**Nitrogen permease regulator 2 (NPR2), Saccharomyces cerevisiae [P39923]**

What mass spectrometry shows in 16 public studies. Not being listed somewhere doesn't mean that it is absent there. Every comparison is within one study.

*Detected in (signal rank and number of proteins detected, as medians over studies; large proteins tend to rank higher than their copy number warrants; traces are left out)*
cultured cells; no. 2200 of 3900 (9 studies, middle half 1900 to 2300)

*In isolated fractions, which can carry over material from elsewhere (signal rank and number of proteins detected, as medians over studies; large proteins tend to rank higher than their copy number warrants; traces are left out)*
cultured cells, vacuoles; no. 550 of 2100 (1 study)

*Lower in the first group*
desiccated and rehydrated soluble fraction vs total lysate, in clarified lysate of Saccharomyces cerevisiae BY4742 cells from log-phase culture: 2.3x (n=3)

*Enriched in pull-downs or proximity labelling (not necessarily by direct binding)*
Utp18-GFP pull-down vs GFP alone, both with empty vector, in GFP-Trap pull-downs from baker's yeast cells: 2.3x (n=4)
EWS::FLI1-expressing cells vs empty plasmid cells, anti-EWSR1 pull-down, in anti-EWSR1 immunoprecipitates from Saccharomyces cerevisiae cells: 2.9x (n=3)

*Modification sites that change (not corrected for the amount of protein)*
S354 phosphorylation (P39923): nitrogen starvation vs exponential growth, wild type, in Saccharomyces cerevisiae wild-type cells grown in synthetic dextrose complete medium: 1.6x lower (n=6)
S357 phosphorylation (P39923): nitrogen starvation vs exponential growth, wild type, in Saccharomyces cerevisiae wild-type cells grown in synthetic dextrose complete medium: 2x lower (n=6)
S362 phosphorylation (P39923): nitrogen starvation vs exponential growth, wild type, in Saccharomyces cerevisiae wild-type cells grown in synthetic dextrose complete medium: 2.1x higher (n=6)
S364 phosphorylation (P39923): rapamycin for 1 h vs untreated, in npr1 deletion cells, in Saccharomyces cerevisiae cells grown in synthetic dextrose complete medium: 1.8x lower (n=3)
S364 phosphorylation (P39923): nitrogen starvation vs exponential growth, wild type, in Saccharomyces cerevisiae wild-type cells grown in synthetic dextrose complete medium: 4x lower (n=6)
S366 phosphorylation (P39923): nitrogen starvation vs exponential growth, wild type, in Saccharomyces cerevisiae wild-type cells grown in synthetic dextrose complete medium: 2.1x lower (n=6)
S375 phosphorylation (P39923): nitrogen starvation vs exponential growth, wild type, in Saccharomyces cerevisiae wild-type cells grown in synthetic dextrose complete medium: 1.7x higher (n=6)
S378 phosphorylation (P39923): rapamycin for 1 h vs untreated, in npr1 deletion cells, in Saccharomyces cerevisiae cells grown in synthetic dextrose complete medium: 1.6x lower (n=3)
S382 phosphorylation (P39923): nitrogen starvation vs exponential growth, wild type, in Saccharomyces cerevisiae wild-type cells grown in synthetic dextrose complete medium: 2.4x higher (n=6)
S402 and/or S405 phosphorylation (P39923): nitrogen starvation vs exponential growth, wild type, in Saccharomyces cerevisiae wild-type cells grown in synthetic dextrose complete medium: 2.3x higher (n=6)
S557 and/or T560 and/or S563 phosphorylation (P39923): starvation vs exponential growth, in Saccharomyces cerevisiae BY4741 cells: 2.1x lower (n=2)
T146 phosphorylation (P39923): rim15 deletion vs wild type, both treated with rapamycin for 1 h, in Saccharomyces cerevisiae cells grown in synthetic dextrose complete medium: 3.5x higher (n=3)